Bsg, Basigin, isoform G in Drosophila melanogaster

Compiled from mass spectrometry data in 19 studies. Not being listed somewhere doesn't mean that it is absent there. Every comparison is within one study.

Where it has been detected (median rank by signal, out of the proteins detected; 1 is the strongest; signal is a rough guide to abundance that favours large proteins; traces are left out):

prepupa: no. 390 of 6900 (1 study)
head: no. 380 of 5300 (3 studies, 220 to 640)
female reproductive tract: no. 230 of 1700 (1 study)
flight muscle: no. 320 of 2200 (1 study)
whole body: no. 420 of 3100 (3 studies, 260 to 670)
larva: no. 590 of 5100 (2 studies, 330 to 860)
midgut: no. 580 of 1400 (3 studies, 500 to 940)
male accessory gland: no. 620 of 1500 (1 study)
embryo: no. 1000 of 1600 (1 study)
testis: no. 2400 of 5700 (1 study)

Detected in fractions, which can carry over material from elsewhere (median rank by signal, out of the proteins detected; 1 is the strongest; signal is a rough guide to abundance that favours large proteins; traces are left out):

brain, mitochondria: no. 270 of 2000 (1 study)
L2-4 cells, final pellet: no. 440 of 3300 (1 study)
L2-4 cells, membranes: no. 520 of 3900 (1 study)
S2 cells, lipid droplets: no. 600 of 4100 (1 study)
L2-4 cells, soluble nuclear extract: no. 690 of 3800 (1 study)
L2-4 cells, chromatin: no. 920 of 3400 (1 study)
L2-4 cells, cytoplasm: no. 910 of 3300 (1 study)

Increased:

salm knockdown vs wild type — indirect flight muscles of adult Drosophila melanogaster — 1.4-fold (n=2)

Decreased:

POLγ exonuclease-deficient mtDNA mutator vs tamas wild-type control — fat body of third instar Drosophila melanogaster larvae — 1.8-fold (n=4)
P. entomophila infection (16 h) vs uninfected — dissected guts of adult female Drosophila melanogaster — 1.8-fold (n=5)
0 h RPF vs -4 h RPF — midguts of w1118 Drosophila melanogaster animals — 1.6-fold (n=4)

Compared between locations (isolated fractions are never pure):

jump muscle vs flight muscle — Drosophila melanogaster — 1.4-fold higher (n=2)